2-Deoxyribose 1-phosphate

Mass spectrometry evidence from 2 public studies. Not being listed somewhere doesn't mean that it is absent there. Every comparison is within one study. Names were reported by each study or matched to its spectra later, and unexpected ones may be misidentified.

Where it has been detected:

fruit (Eriobotrya japonica)	1 study
IMR-90 cells (Homo sapiens)	1 study

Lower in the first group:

white-fleshed vs orange-fleshed cultivars, in fruit flesh of loquat cultivars: 4x (n=7)